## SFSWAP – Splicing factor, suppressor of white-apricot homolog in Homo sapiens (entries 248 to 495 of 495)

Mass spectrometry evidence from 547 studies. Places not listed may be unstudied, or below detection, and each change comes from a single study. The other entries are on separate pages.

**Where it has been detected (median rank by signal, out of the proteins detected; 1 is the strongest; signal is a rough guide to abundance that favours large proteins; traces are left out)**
- MD55A3 cells — no. 3900 of 7700 (1 study)
- LPS141 cells — no. 3700 of 6600 (1 study)
- U2OS cells — no. 3900 of 7600 (7 studies, 2300 to 4700)
- peripheral blood AML blasts — no. 3400 of 5500 (1 study)
- LM2 cells — no. 3900 of 7400 (1 study)
- Calu-3 cells — no. 3900 of 7400 (2 studies, 2700 to 5100)
- MelJuSo cells — no. 3700 of 6700 (1 study)
- prostate cancer cells — no. 4400 of 9600 (1 study)
- T24 cells — no. 4000 of 7700 (2 studies, 3400 to 4600)
- BT-474 cells — no. 3500 of 5800 (4 studies, 1900 to 4700)
- AsPC-1 cells — no. 3700 of 6700 (1 study)
- pancreatic cancer cells — no. 3600 of 6300 (3 studies, 2600 to 3900)
- HMy2.C1R cells — no. 4000 of 7700 (1 study)
- HFFF-TERT fibroblasts (Homo sapiens with human cytomegalovirus) — no. 3500 of 5800 (1 study)
- SCaBER cells — no. 3400 of 5400 (1 study)
- tonsil — no. 3300 of 5000 (1 study)
- DLD-1 cells — no. 4100 of 7800 (4 studies, 1700 to 4700)
- cancer-associated fibroblasts — no. 3800 of 6700 (2 studies, 2800 to 4700)
- Ewing sarcoma xenograft tumors (Homo sapiens with Mus musculus) — no. 3500 of 5600 (1 study)
- BJ-5ta cells — no. 3700 of 6400 (1 study)
- pancreatic tumor — no. 4200 of 8200 (2 studies, 3300 to 5200)
- A549 cells (Homo sapiens with Influenza B virus) — no. 3400 of 5300 (1 study)
- leukemic stem/progenitor cells — no. 4100 of 7800 (1 study)
- EA.hy926 cells — no. 4100 of 7900 (2 studies, 3900 to 4400)
- CD8+ CAR-T cells — no. 3700 of 6400 (1 study)
- iPSC-derived astrocytes (Homo sapiens with JC polyomavirus) — no. 4100 of 7600 (1 study)
- breast tumor — no. 3900 of 6700 (1 study)
- A549 cells (Homo sapiens with Severe acute respiratory syndrome coronavirus 2) — no. 3600 of 6000 (2 studies, 2500 to 4800)
- trophectoderm-like cells — no. 4400 of 8600 (1 study)
- memory T cells — no. 3500 of 5500 (1 study)
- KM12SM cells — no. 3900 of 6700 (1 study)
- A549 cells — no. 4100 of 7300 (17 studies, middle half 3100 to 4500)
- THP-1 macrophages — no. 3500 of 5500 (3 studies, 1600 to 3800)
- NCI-H1568 cells — no. 4000 of 7200 (1 study)
- peripheral blood leukemia cells — no. 3600 of 5600 (3 studies, 3100 to 3800)
- pericytes (Homo sapiens with Human immunodeficiency virus 1 with Severe acute respiratory syndrome coronavirus 2) — no. 3800 of 6500 (1 study)
- head and neck squamous cell carcinoma tumor — no. 4600 of 9200 (1 study)
- pericytes (Homo sapiens with Severe acute respiratory syndrome coronavirus 2) — no. 3800 of 6500 (1 study)
- HPAF-II cells — no. 3400 of 4900 (1 study)
- A549 cells (Homo sapiens with Human adenovirus C serotype 5) — no. 3600 of 5600 (1 study)
- Burkitt lymphoma tumor — no. 3300 of 4900 (1 study)
- LM3 cells — no. 3500 of 5300 (1 study)
- VL-17A cells — no. 3800 of 6100 (1 study)
- VCaP cells — no. 3800 of 6300 (2 studies, 3600 to 4000)
- mobilized peripheral blood CD34+ cells — no. 4400 of 8300 (1 study)
- LNCaP cells — no. 4200 of 7600 (2 studies)
- QBI-293 cells — no. 4100 of 7000 (1 study)
- metastatic pancreatic ductal adenocarcinoma tumor — no. 4100 of 7000 (1 study)
- HFFF2 cells — no. 4000 of 6700 (1 study)
- foreskin fibroblasts — no. 4100 of 7200 (1 study)
- NCI-H2030 cells — no. 3900 of 6200 (1 study)
- lung — no. 4800 of 9800 (2 studies, 4200 to 5400)
- SW480 cells — no. 4200 of 7400 (6 studies, 2800 to 4600)
- LS174T cells — no. 3800 of 6000 (1 study)
- SW1463 cells — no. 4600 of 8600 (1 study)
- testis — no. 3700 of 5700 (1 study)
- induced neurons — no. 4400 of 7800 (2 studies, 3600 to 5200)
- luminal progenitor cells — no. 3800 of 5800 (1 study)
- HUVEC — no. 4600 of 8500 (3 studies, 4100 to 4900)
- cerebral organoids — no. 4100 of 6800 (4 studies, 2000 to 5200)
- WM239A cells — no. 4300 of 7200 (1 study)
- melanoma cells — no. 4300 of 7400 (1 study)
- PNT1A cells — no. 3700 of 5300 (1 study)
- iPSC-derived astrocytes — no. 4200 of 6900 (2 studies, 3800 to 4600)
- iPSC-derived neurons — no. 4400 of 7500 (4 studies, 2200 to 5800)
- liver sinusoidal endothelial cells — no. 4200 of 6800 (1 study)
- MEG-01 cells — no. 4300 of 7300 (2 studies, 4200 to 4500)
- EGI-1 cells — no. 3900 of 5800 (1 study)
- glioblastoma cells — no. 4300 of 7200 (1 study)
- BE(2)-C cells — no. 4400 of 7400 (1 study)
- HFFF-TERT fibroblasts (Homo sapiens with Human betaherpesvirus 5) — no. 4500 of 7800 (1 study)
- telencephalic organoids — no. 3900 of 5900 (1 study)
- medulloblastoma — no. 4700 of 8200 (1 study)
- A549-hACE2 cells (Homo sapiens with Severe acute respiratory syndrome coronavirus 2) — no. 4200 of 6700 (1 study)
- SK-MEL-2 cells — no. 4200 of 6600 (1 study)
- IMR-90 cells — no. 4500 of 7500 (1 study)
- induced hepatocytes — no. 4000 of 5900 (1 study)
- medulloblastoma tumor — no. 4700 of 8300 (1 study)
- RCC4 cells — no. 4100 of 6300 (1 study)
- HUVEC-CS cells — no. 4000 of 5900 (1 study)
- placenta barrier model — no. 4400 of 7200 (1 study)
- KBM-7 cells — no. 4500 of 7500 (1 study)
- A549-hACE2 cells — no. 4300 of 6700 (1 study)
- colon organoids — no. 4600 of 7500 (1 study)
- MDA-MB-468 cells — no. 4300 of 6700 (3 studies, 3100 to 4500)
- MCF10A cells — no. 4500 of 7200 (5 studies, 1400 to 5000)
- pericytes — no. 4300 of 6500 (1 study)
- brain endothelial cells — no. 5000 of 8500 (1 study)
- cortical organoids — no. 4200 of 6100 (1 study)
- germinal vesicle oocytes — no. 4200 of 6000 (1 study)
- iPSC-derived retinal pigment epithelium — no. 4700 of 7600 (1 study)
- aortic endothelial cells — no. 5100 of 8600 (1 study)
- retinal pigment epithelium — no. 4600 of 7100 (1 study)
- MFM223 and MDA-MB-231 cells — no. 4700 of 6900 (1 study)
- mesangial cells — no. 4700 of 6800 (1 study)
- synovial membrane — no. 4700 of 7000 (1 study)
- lung endothelial cells — no. 5200 of 8500 (1 study)
- kidney endothelial cells — no. 5300 of 8500 (1 study)
- ovarian tumor — no. 5200 of 8100 (2 studies, 5000 to 5400)
- colorectal tumor — no. 5800 of 10000 (1 study)
- endothelial colony forming cells — no. 5300 of 8300 (1 study)
- liver endothelial cells — no. 5500 of 8400 (1 study)
- iPSC-derived dopaminergic neurons — no. 5700 of 8800 (1 study)
- blood outgrowth endothelial cells — no. 5500 of 8300 (1 study)
- cardiac endothelial cells — no. 5600 of 8400 (1 study)
- iPSC-derived macrophages — no. 6100 of 9100 (1 study)

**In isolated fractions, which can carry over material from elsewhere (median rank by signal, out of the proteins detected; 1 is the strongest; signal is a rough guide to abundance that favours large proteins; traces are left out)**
- Huh7 cells, nucleus — no. 560 of 4200 (1 study)
- HEK293 cells, chromatin — no. 800 of 4500 (1 study)
- PC-3 cells, membranes — no. 890 of 4600 (1 study)
- HEK293 cells, nucleoplasm — no. 950 of 4000 (1 study)
- fibroblasts, nucleus — no. 1900 of 6600 (1 study)
- fibroblasts, nucleus (Homo sapiens with Murine respirovirus) — no. 1900 of 6600 (1 study)

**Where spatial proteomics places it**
- nucleus — U2OS cells, NCI-H1568 cells, NCI-H1975 cells, NCI-H2009 cells, NCI-H727 cells, Flp-In 293 cells, HEK293 cells, SGBS adipocytes, SGBS preadipocytes, iNeurons, CFBE41o- cells
- nucleosol — HCC827 cells, MCF7 cells, NCI-H322 cells

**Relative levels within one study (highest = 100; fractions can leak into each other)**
- HCC1937 cells 100, MDA-MB-453 cells 84, SUM185PE cells 71, HCC1599 cells 50, down to BT-549 cells 40
- embryoid bodies 100, induced pluripotent stem cells 83, foreskin fibroblasts 42
- NB4 cells 100, OCI-AML3 cells 89, SIG-M5 cells 88, HEL92.1.7 cells 80, down to HL-60 cells 37
- SK-MEL-1 cells 100, RPMI-7951 cells 52, A375 cells 49, G-361 cells 27, down to SH-4 cells 24
- HCT116 cells 100, HEK293T cells 90, RPE1 cells 61, U2OS cells 36
- PANC-1 cells 100, SW1990 cells 99, Panc 10.05 cells 90, HPAC cells 87, down to AsPC-1 cells 54
- Hep3B cells 100, HuH-1 cells 97, PH5CH cells 85, HLF cells 74, down to PH5CM-LTb1 cells 44
- fractions of neural stem cells: nucleus 100, whole 39, cytosol 22

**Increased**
- human A549 cells; NS1 G184R vs NS1 G184 virus (dsRNA-binding mutant, F103/M106 background): 2.4-fold (n=6)
- primary human brain astrocytes cultured from healthy cortical tissue; HIV-1 and SARS-CoV-2 co-infection vs mock: 1.3-fold (n=3)
- laser-microdissected epithelial cells from human fallopian tube lesions and high-grade serous carcinoma; invasive carcinoma vs FOXJ1-negative epithelium: 1.6-fold (n=6)
- human HEK293T cells; cPDS vs untreated: 1.5-fold (n=5)
- human induced pluripotent stem cells 201B7 vs human dermal fibroblasts HDF1388 in culture; iPSC 201B7 vs parental dermal fibroblasts: 2.8-fold (n=3)
- laser-microdissected cells from formalin-fixed prostate tissue of a patient with signet ring cell carcinoma; signet ring carcinoma cells vs non-cancerous epithelial cells: 1.9-fold (n=3)
- human PSN1 pancreatic cancer cells; JNJ-64619178 plus indisulam (96 h) vs DMSO: 1.6-fold (n=8)
- human SH-SY5Y neuroblastoma cells; differentiated vs undifferentiated, wild type: 1.6-fold (n=3)
- human U-2 OS osteosarcoma cells; 32 °C vs 37 °C in non-silencing control cells: quantified only in control 32 °C (n=4)

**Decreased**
- human 22Rv1 prostate cancer cells; PeS-9 (4 µM, 48 h) vs DMSO vehicle: 1.8-fold (n=3)
- human A549 cells; PR8 wild-type influenza A virus infection vs mock: 2.1-fold (n=6)
- human A549 cells; PR8 virus with NS1 F103/M106 infection vs mock: 1.9-fold (n=6)
- human ASC/TERT1 adipose-derived mesenchymal stem cells carrying an empty vector; osteogenic induction for 14 days vs growth medium (day 0), mock control cells: 1.7-fold (n=3)
- 10-week cortical organoids differentiated from human induced pluripotent stem cells vs human induced pluripotent stem cells (UCLiOO017-A-1 line); cortical organoids (IDMA medium) vs undifferentiated iPSCs: 3.6-fold (n=3)
- patient-derived GNS166 glioma stem cells cultured as adherent neural stem cell cultures; 5 µM FRB44 vs untreated: 2.3-fold (n=4)
- patient-derived GNS166 glioma stem cells cultured as adherent neural stem cell cultures; 5 µM FRB56 vs untreated: 1.8-fold (n=4)
- human GSC456 glioblastoma stem cells; YRDC knockdown vs control knockdown, both in high threonine medium: 1.3-fold (n=4)
- human FreeStyle 293-F (HEK293) suspension cells; AAV5 triple transfection (72 h) vs mock transfection: 1.9-fold (n=3)
- human embryonic stem cell-derived skeletal muscle myotubes (GENEA016 line) differentiated in culture; testosterone, follistatin and myokine cocktail combined vs untreated: 1.6-fold (n=3)
- NP-40-insoluble fraction of human IMR90 lung fibroblasts; replicative senescent vs proliferative, both ATP-supplemented: 1.6-fold (n=4)
- proliferative early-passage human IMR90 lung fibroblasts; Inflachromene (5 days) vs untreated: 1.6-fold (n=3)
- H9 human embryonic stem cells differentiating into induced neurons by NGN2 induction; day 1 vs day 0 of neuronal differentiation: 2-fold (n=2)
- H9 human embryonic stem cells differentiating into induced neurons by NGN2 induction; day 2 vs day 0 of neuronal differentiation: 2.2-fold (n=2)
- H9 human embryonic stem cells differentiating into induced neurons by NGN2 induction; day 4 vs day 0 of neuronal differentiation: 1.6-fold (n=2)
- H9 human embryonic stem cells differentiating into induced neurons by NGN2 induction; day 6 vs day 0 of neuronal differentiation: 1.7-fold (n=2); this study has 3 more such comparisons
- human iPSC-derived cells carrying doxycycline-inducible NGN2, cultured feeder-free; day 7 of neuronal induction vs undifferentiated iPSCs: 2.2-fold (n=3)
- human iPSC-derived cells carrying doxycycline-inducible NGN2, cultured feeder-free; day 14 of neuronal induction vs undifferentiated iPSCs: 2.9-fold (n=3)
- human iPSC-derived cardiomyocytes; day 60 vs day 5 of maturation, wild type: 11-fold (n=3)
- human iPSC-derived cardiomyocytes; day 60 vs day 5 of maturation, cTnC D65A mutant: 4.7-fold (n=3)
- human induced pluripotent stem cells differentiated into keratinocytes in culture; day 17 of differentiation vs day 0: 1.7-fold (n=5)
- human KOLF2.1J iPSCs differentiated into neurons in culture; day 14 of neuronal differentiation vs undifferentiated iPSCs: 2.1-fold (n=5)
- human KOLF2.1J iPSCs differentiated into neurons in culture; day 21 of neuronal differentiation vs undifferentiated iPSCs: 1.8-fold (n=5)
- human KOLF2.1J iPSCs differentiated into neurons in culture; day 28 of neuronal differentiation vs undifferentiated iPSCs: 1.7-fold (n=5)
- human NGN3-inducible iPSC-derived neurons (NGN3m line) differentiated in culture; day 1 vs day 0 of doxycycline-induced NGN3 differentiation: 1.7-fold (n=3)
- human Ff-I01 iPSCs differentiated into hepatocyte-like cells in 2D culture; day 11 of differentiation vs day 0 iPSCs: 1.4-fold (n=3)
- human Ff-I01 iPSCs differentiated into hepatocyte-like cells in 2D culture; day 13 of differentiation vs day 0 iPSCs: 1.5-fold (n=3)
- human Ff-I01 iPSCs differentiated into hepatocyte-like cells in 2D culture; day 17 of differentiation vs day 0 iPSCs: 1.8-fold (n=2)
- human Ff-I01 iPSCs differentiated into hepatocyte-like cells in 2D culture; day 21 of differentiation vs day 0 iPSCs: 2.7-fold (n=3)
- human LNCaP prostate cancer cells vs human RWPE-1 benign prostate epithelial cells; LNCaP prostate cancer cells vs benign RWPE-1 cells, both in MEM: 1.7-fold (n=3)
- human MCF7 breast cancer cells; STARD7 shRNA knockdown vs control shRNA: 1.5-fold (n=3)
- human MDA-MB-231 breast cancer cells; palbociclib (7 days) vs DMSO, in serum-containing medium: 2-fold (n=2)
- human MDA-MB-231 breast cancer cells; palbociclib (7 days) vs DMSO, serum-free medium for the last 24 h: 1.8-fold (n=3)
- human OV231 ovarian cancer cells; wheldone (1 µM, 24 h) vs DMSO: 1.6-fold (n=3)
- pancreatic cells differentiated in vitro from human embryonic stem cell line HUES8; day 59 duct-like organoids vs day 13 pancreatic progenitors: 1.3-fold (n=3)
- human ReNcell neural stem cells differentiated into neurons; day 8 vs day 0 of neuronal induction, 2D culture: 1.4-fold (n=2)
- human ReNcell neural stem cells differentiated into neurons; day 18 vs day 0 of neuronal induction, 2D culture: 1.7-fold (n=2)
- human ReNcell neural stem cells differentiated into neurons; day 18 vs day 0 of neuronal induction, 3D culture: 1.8-fold (n=2)
- human SH-SY5Y neuroblastoma cells; retinoic acid (7 days) vs vehicle: quantified only in vehicle 7 d (n=3)
- human SH-SY5Y neuroblastoma cells; differentiation for 10 days vs undifferentiated, wild type: 1.6-fold (n=3)
- human SKOV3-IP1 ovarian cancer cells; 500 nM decitabine vs untreated: 1.7-fold (n=3)
- PMA-differentiated human THP-1 macrophages vs human THP-1 cells; PMA-differentiated M0 macrophages vs undifferentiated THP-1 monocytes: 1.8-fold (n=3)
- human U937 promonocytic cells; DON plus prostratin vs untreated: 1.3-fold (n=3)
- human WI-38 fibroblast cells; aging vs control: 2.2-fold

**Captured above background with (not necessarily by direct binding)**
- streptavidin pull-downs of biotinylated proteins from human A549 cells expressing BRD9-TurboID vs streptavidin pull-downs of biotinylated proteins from human A549 cells expressing mCherry-TurboID; BRD9-TurboID vs mCherry-TurboID control: 12-fold (n=3)
- streptavidin pull-downs of biotinylated proteins from human AD-293 cells transiently expressing BirA* fusions, grown with biotin; BirA*-TLK2 pull-down vs BirA* alone: 5.5-fold (n=9)
- immunoprecipitates from cultured human cells carrying a control Renilla sgRNA; DHX15 pull-down vs control IgG: 21-fold (n=3)
- streptavidin pull-downs of biotinylated proteins from fixed human cultured cells; XIST RNA FISH+ labeling vs control: 7.7-fold (n=3)
- BioID streptavidin pull-downs of BirA*-ARGLU1 from human Flp-In T-REx 293 cells vs streptavidin pull-downs of BirA* control from human Flp-In T-REx 293 cells; BirA*-ARGLU1 pull-down vs BirA* alone, both vehicle-treated: 51-fold (n=2)
- anti-V5 pull-downs from human HAP1 cells; GSE1-V5 pull-down vs untagged control pull-down, both etoposide-treated: 2.2-fold (n=3)
- anti-IGF2BP3 or control IgG immunoprecipitates from human HCT116 cells; anti-IGF2BP3 pull-down vs control IgG, DMSO vehicle: quantified only in IGF2BP3 DMSO (n=3)
- anti-IGF2BP3 or control IgG immunoprecipitates from human HCT116 cells; anti-IGF2BP3 pull-down vs control IgG, tunicamycin: quantified only in IGF2BP3 tunicamycin (n=3)
- APEX proximity-labelling streptavidin pull-downs from human HEK293 cells expressing mu-opioid receptor; EYA4-APEX vs cytosolic APEX: 6.4-fold (n=3)
- streptavidin pull-downs of biotinylated proteins from human HEK293 Flp-In T-REx cells expressing FLAG-TurboID constructs; full-length RNPS1-TurboID vs NLS-TurboID control: 17-fold (n=4)
- streptavidin pull-downs of biotinylated proteins from human HEK293 Flp-In T-REx cells expressing FLAG-TurboID constructs; RNPS1 C-terminal deletion-TurboID vs NLS-TurboID control: 6.1-fold (n=4)
- streptavidin pull-downs of biotinylated proteins from human HEK293 Flp-In T-REx cells expressing Myc-UltraID constructs; full-length RNPS1-UltraID vs NLS-UltraID control: quantified only in RNPS1 full-length (n=4)
- streptavidin pull-downs from human HEK293 cells; BirA*Flag-tLT330 pull-down vs BirA*Flag alone: 3.5-fold (n=3)
- pull-downs with recombinant K57A-Rlig1 from lysates of human HEK293 Rlig1-knockout cells vs pull-downs with beads alone from lysates of human HEK293 Rlig1-knockout cells; K57A-Rlig1 pull-down vs bead control, menadione-treated cells: 2.6-fold (n=3)
- human HEK293T cells, nucleus proximity-labeling samples; BmTyr with Cu labeling vs untransfected: quantified only in BmTyr Cu (n=3)
- streptavidin pull-downs from human HEK293T cells transiently expressing BirA* fusion proteins; BirA*-CoREST1 pull-down vs BirA*-NLS: 2.2-fold (n=3)
- human 293T cells; organic solvent extraction followed by Ti4+-IMAC capture vs total cell lysate: 15-fold (n=3)
- human 293T cells; organic solvent extraction of cross-linked nucleic acid-protein complexes vs total cell lysate: 3.8-fold (n=3)
- streptavidin pull-downs from human 293T cells expressing TurboID; TurboID-FOXL1 pull-down vs TurboID alone: 5.4-fold (n=3)
- BioID streptavidin pull-downs from human HEK293T cells; TRMT112-BirA* pull-down vs BirA* alone: 3.2-fold (n=5)
- BioID streptavidin pull-downs from human HEK293T cells; TRMT112-BirA* pull-down vs eGFP-BirA*: 4.5-fold (n=5)
- streptavidin pull-downs of biotinylated proteins from human HEK293T cells expressing miniTurbo fusions; ZNF746 miniTurbo pull-down (DMSO) vs NLS-miniTurbo control: quantified only in ZNF746 DMSO (n=3)
- NME1 pull-downs from human HEK293T cell lysate; oligo-pS94-NME1 bait vs pS94-NME1 bait: 2.6-fold (n=4, technical repeats)
- NME1 pull-downs from human HEK293T cell lysate; oligo-pS94-NME1 bait vs unphosphorylated NME1 bait: 3.1-fold (n=4, technical repeats)
- streptavidin bead pull-downs from lysate of human INA-6 myeloma cells; probe BG135 pull-down vs control beads: quantified only in probe BG135 (n=3)
- BioID proximity-labelled proteins from human T-REx HEK293 cells; NS5 BioID vs negative control: 5.7-fold (n=4)
- streptavidin pull-downs from human U2OS Flp-In T-REx cells expressing TurboID fusions, induced with tetracycline for 24 h; TurboID-TAp53β pull-down vs TurboID alone: 4.5-fold (n=3)
- streptavidin pull-downs from human U2OS Flp-In T-REx cells expressing TurboID fusions, induced with tetracycline for 24 h; TurboID-Δ133p53α pull-down vs TurboID alone: 3.2-fold (n=3)
- streptavidin pull-downs from human U2OS Flp-In T-REx cells expressing TurboID fusions, induced with tetracycline for 24 h; TurboID-Δ133p53β pull-down vs TurboID alone: 2.5-fold (n=3)

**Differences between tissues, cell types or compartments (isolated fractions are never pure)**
- Homo sapiens CD4+ T cells; nucleus vs cytosol, resting cells: 4.3-fold higher (n=3)
- Homo sapiens cultured cells; nucleus vs cytoplasm in mock-infected cells: 30-fold higher (n=4)
- Homo sapiens; fibroblasts vs iPSCs: 2-fold lower (n=3)
- Homo sapiens; foreskin fibroblasts vs H9 embryonic stem cells: 1.3-fold lower (n=3)
- Homo sapiens; foreskin fibroblasts vs HS980 embryonic stem cells: 1.3-fold lower (n=3)
- Homo sapiens HEK293F cells; nuclear fraction vs cytoplasmic fraction: 9.2-fold higher (n=4)
- human HEK293T cells expressing cleavable epitope-tagged REEP5; microsomes vs cell lysate: 1.4-fold lower (n=3)
- human HEK293T cells expressing cleavable epitope-tagged SEC61b; microsomes vs cell lysate: 1.5-fold lower (n=3)
- human neural stem cells; nucleus vs whole cell input: 2.5-fold higher (n=4)
- human neural stem cells; nucleus vs cytosol: 4.6-fold higher (n=4)
- Homo sapiens; RKO cells vs iPSCs: 1.4-fold lower (n=3)

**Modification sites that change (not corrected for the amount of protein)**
- K570 acetylation (Q12872): human HAP1 cells; HDAC3 knockout with catalytically inactive HDAC3 vs wild type: 1.7-fold higher (n=3)
- S283 phosphorylation (Q12872): human HMEC-1 microvascular endothelial cells; cardiac progenitor cell EVs (30 min) vs PBS: 1.7-fold lower (n=3)
- S283 phosphorylation (Q12872): human SW837 colorectal cancer cells; MRTX1257 (72 h) vs DMSO: 1.7-fold lower (n=4)
- S604 phosphorylation (Q12872): human 59M ovarian cancer cells; CT45 siRNA vs control siRNA, untreated: 1.6-fold lower (n=4)
- S604 phosphorylation (Q12872): human 59M ovarian cancer cells; CT45 siRNA vs control siRNA, carboplatin: 1.8-fold lower (n=4)
- S604 phosphorylation (Q12872): human Jurkat T cells; activation for 6 h vs unstimulated: 1.6-fold lower (n=3)
- S610 phosphorylation (Q12872): human PANC-1 pancreatic carcinoma cells; vvDD-IL2 vaccinia virus infection vs mock: 2.3-fold higher (n=4)
- S742 phosphorylation (Q12872): human BT-474 cells; 10% serum (10 min) vs untreated: 41-fold higher (n=4)
- S743 phosphorylation (Q12872): human MIA PaCa-2 pancreatic cancer cells; MRTX1257 (24 h) vs DMSO: 1.6-fold lower (n=4)
- S832 phosphorylation (Q12872): human PANC-1 pancreatic carcinoma cells; vvDD-IL2 vaccinia virus infection vs mock: 1.4-fold higher (n=4)
- S838 phosphorylation (Q12872): human PANC-1 pancreatic carcinoma cells; vvDD-IL2 vaccinia virus infection vs mock: 1.5-fold higher (n=4)
- S866 phosphorylation (Q12872): human retinal pigment epithelial cells; okadaic acid vs untreated: 1.5-fold lower (n=3)
- S868 phosphorylation (Q12872): human OVCAR-8 ovarian cancer cells; brigatinib (2.5 µM, 1 h) vs untreated: 2.2-fold higher (n=3)
- S868 phosphorylation (Q12872): human OVCAR-8 ovarian cancer cells; brigatinib (2.5 µM, 24 h) vs untreated: 1.6-fold higher (n=3)
- S868 phosphorylation (Q12872): human retinal pigment epithelial cells; okadaic acid vs untreated: 1.4-fold lower (n=3)
- S870 phosphorylation (Q12872): human NCI-H358 lung cancer cells; MRTX1257 (24 h) vs DMSO: 1.4-fold higher (n=4)
- S870 phosphorylation (Q12872): human OVCAR5 ovarian cancer cells; cisplatin for 24 h vs untreated, V5 control cells: quantified only in V5 cisplatin 24h (n=4)
- S870 phosphorylation (Q12872): human retinal pigment epithelial cells; okadaic acid vs untreated: 1.5-fold lower (n=3)
- S870 phosphorylation (Q12872): human SW837 colorectal cancer cells; MRTX1257 (72 h) vs DMSO: 2.5-fold higher (n=4)
- S889 phosphorylation (Q12872): human A549 cells; HBSS starvation (1 h) vs fed DMEM: 2.1-fold lower (n=6)
- S891 phosphorylation (Q12872): human A549 cells; HBSS starvation (1 h) vs fed DMEM: 4.9-fold lower (n=6)
- S893 phosphorylation (Q12872): human A549 cells; HBSS starvation (1 h) vs fed DMEM: 5.2-fold lower (n=6)
- S897 phosphorylation (Q12872): human A549 cells; HBSS starvation (1 h) vs fed DMEM: 5.5-fold lower (n=6)
- S897 phosphorylation (Q12872): human ML-1 cells; 10% serum (10 min) vs untreated: 1.7-fold lower (n=4)
- S900 phosphorylation (Q12872): human A549 cells; HBSS starvation (1 h) vs fed DMEM: 2.9-fold lower (n=6)
- S901 phosphorylation (Q12872): human A549 cells; HBSS starvation (1 h) vs fed DMEM: 2.4-fold lower (n=6)
- S909 phosphorylation (Q12872): human BL-2 Burkitt lymphoma cells; rapamycin vs DMSO, both with anti-IgM: 2.3-fold lower (n=2)
- S909 phosphorylation (Q12872): human retinal pigment epithelial cells; USP7 inhibitor (2 h) vs untreated: 1.4-fold lower (n=3)
- S909 phosphorylation (Q12872): human retinal pigment epithelial cells; USP7 inhibitor (4 h) vs untreated: 1.3-fold lower (n=2)
- S909 phosphorylation (Q12872): human retinal pigment epithelial cells; okadaic acid vs untreated: 1.3-fold lower (n=3)
- S909 phosphorylation (Q12872): human RPE-1 retinal pigment epithelial cells; kinase-dead DYRK1A(K188R)-SFB vs wild-type DYRK1A-SFB overexpression: 1.3-fold lower (n=4)
- S909 phosphorylation (Q12872): human SW-480 colorectal adenocarcinoma cells; LB-100 (4 µM, 12 h) vs untreated: 2.1-fold lower (n=4)
- T842 and/or S844 and/or S846 phosphorylation (Q12872): human PANC-1 pancreatic carcinoma cells; vvDD-IL2 vaccinia virus infection vs mock: 1.8-fold higher (n=4)